**fhaL – Adhesin OS, Bordetella pertussis [Q7VV06]**

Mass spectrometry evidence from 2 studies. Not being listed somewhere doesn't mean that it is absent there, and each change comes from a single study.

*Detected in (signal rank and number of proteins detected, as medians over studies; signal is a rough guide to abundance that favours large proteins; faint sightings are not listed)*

- cultured cells; no. 870 of 1500 (2 studies, 720 to 1000)

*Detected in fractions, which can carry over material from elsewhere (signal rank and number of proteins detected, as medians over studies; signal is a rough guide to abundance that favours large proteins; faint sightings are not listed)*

- cultured cells, culture medium; no. 74 of 710 (1 study)

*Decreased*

- Bordetella pertussis Tohama I bacterial cells grown in Stainer-Scholte medium | JN1 rplN 5'-UTR mutant vs wild type | quantified only in Wild type (n=3)
- TCA-precipitated culture supernatant of Bordetella pertussis Tohama I grown in Stainer-Scholte medium | JN1 rplN 5'-UTR mutant vs wild type | 8.2× (n=3)